## Fcgr3 (Low affinity immunoglobulin gamma Fc region receptor III), Mus musculus [P08508]

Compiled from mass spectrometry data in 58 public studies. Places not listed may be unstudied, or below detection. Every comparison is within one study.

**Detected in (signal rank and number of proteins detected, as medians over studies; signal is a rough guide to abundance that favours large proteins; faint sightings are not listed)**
- cecal submucosal edema | #630 of 2100 (1 study)
- femur | #1100 of 6200 (1 study)
- pelvis | #1300 of 6100 (1 study)
- blood basophils | #1100 of 3700 (1 study)
- forearm bone | #1400 of 6400 (1 study)
- Hoxb8-derived neutrophils | #1200 of 3900 (1 study)
- splenic red pulp macrophages | #1800 of 6400 (1 study)
- bone marrow-derived macrophages | #1600 of 4800 (8 studies, middle half 1200 to 2100)
- bone marrow neutrophils | #1400 of 3700 (2 studies, 910 to 2000)
- microglia | #1900 of 6100 (8 studies, middle half 1100 to 3100)
- peritoneal macrophages | #2000 of 6800 (1 study)
- calvaria | #1700 of 4600 (1 study)
- mast cells | #2100 of 6600 (1 study)
- cultured microglia | #2200 of 7000 (1 study)
- spinal cord macrophages | #2600 of 8400 (1 study)
- synovial fluid cells | #1700 of 3100 (1 study)
- bone marrow-derived macrophages (Mus musculus with Mycobacterium avium) | #1500 of 2100 (1 study)
- IMG microglial cells | #3100 of 7700 (2 studies, 2900 to 3300)
- preosteoclasts | #2700 of 5600 (1 study)
- gonadal white adipocytes | #3200 of 7600 (1 study)
- cortex | #3000 of 6700 (1 study)
- lung neutrophils | #2400 of 4000 (2 studies, 2400 to 2500)
- spleen | #3600 of 8100 (3 studies, 3100 to 3900)
- blood myeloid cells | #3100 of 6000 (1 study)
- Hoxb8-derived macrophages | #2700 of 4300 (1 study)
- Hoxb8 progenitor cells | #2900 of 4800 (1 study)
- bone marrow | #3800 of 7600 (2 studies)
- immortalized macrophages | #3100 of 4900 (1 study)
- subcutaneous white adipose tissue | #3600 of 5900 (2 studies, 3500 to 3800)
- BV-2 cells | #3700 of 6100 (4 studies, 920 to 4400)
- hematopoietic progenitor cells | #3900 of 6600 (1 study)
- blood progenitor cells | #4800 of 8300 (1 study)
- colon | #5000 of 8200 (2 studies, 4600 to 5400)
- kidney tubules | #4600 of 6600 (1 study)
- mammary xenograft tumor (Homo sapiens with Mus musculus) | #5600 of 8300 (1 study)
- visceral adipose tissue | #6000 of 8700 (1 study)

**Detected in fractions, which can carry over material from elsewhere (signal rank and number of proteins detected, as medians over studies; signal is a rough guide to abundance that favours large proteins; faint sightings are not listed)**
- MH-S cells, extracellular vesicles | #1100 of 4300 (1 study)

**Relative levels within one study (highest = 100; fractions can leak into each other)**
- cultured microglia 100, BV-2 cells 20, microglia 16

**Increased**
- LPS (10 ng/ml, 24 h) vs untreated [bone marrow-derived macrophages differentiated in vitro with M-CSF from C57BL/6J mice]: 1.7× (n=4)
- 8 weeks high-fat diet vs 8 weeks regular chow [epididymal visceral white adipose tissue of mice]: 17× (n=5)
- 4 weeks high-fat diet then 4 weeks chow vs 8 weeks regular chow [epididymal visceral white adipose tissue of mice]: 11× (n=5)
- day 4 neutrophils vs day 0 progenitors, control cells [neutrophils differentiated from mouse Hoxb8 cells for 4 days vs mouse Hoxb8 cell-derived progenitors, before differentiation]: 3.6× (n=3)
- LPS (24 h) vs untreated, in wild type cells [immortalized adult-derived mouse microglial (IMG) cells]: 1.8× (n=3)
- LPS (24 h) vs untreated, in Kdm5b knockout cells [immortalized adult-derived mouse microglial (IMG) cells]: 1.8× (n=3)
- bleomycin (21 days) vs PBS, in wild type [lung of adult C57BL/6J mice]: 1.7× (n=3)
- IL-4 vs untreated [cultured primary mouse mast cells]: 1.8× (n=4)
- IgE and IL-4 vs untreated [cultured primary mouse mast cells]: 2× (n=4)
- IL-4 and IL-33 vs untreated [cultured primary mouse mast cells]: 1.6× (n=4)
- IFN-γ activation vs resting [phagosomes isolated from RAW264.7 mouse macrophages]: 5.1× (n=3)
- Pkp2 conditional knockout vs control [right ventricle of mice]: 1.7× (n=5)
- imiquimod with vehicle gel vs vehicle gel only [back skin of adult mice]: 1.9× (n=6)
- high-fat diet vs control diet [visceral white adipose tissue of adult male C57BL/6 mice]: 6.3× (n=6)

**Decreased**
- GATA-2 -77 enhancer mutant vs wild type [FACS-sorted blood progenitor cells from mice]: 3× (n=3)
- LPS (48 h) vs untreated, wild type [bone marrow-derived macrophages from mice]: 2.1× (n=3)
- LPS (6 h) vs untreated [immortalized mouse macrophages (wild type)]: 2.3× (n=3)
- LPS (24 h) vs untreated [immortalized mouse macrophages (wild type)]: 15× (n=3)
- LPS (24 h) vs untreated, in MARCKS knockout cells [immortalized mouse macrophages with CRISPR MARCKS knockout]: 4.1× (n=3)
- Coxiella burnetii infection vs uninfected [extracellular vesicles from J774 mouse macrophage cultures]: 1.9×
- poly(I:C) (10 µg/ml, 24 h) vs untrained [macrophages differentiated in culture from mouse Hoxb8 progenitors with M-CSF]: 1.8× (n=4)
- RANKL vs no RANKL, both with M-CSF and arginine [preosteoclasts derived from mouse bone marrow cells cultured with M-CSF]: 2× (n=4)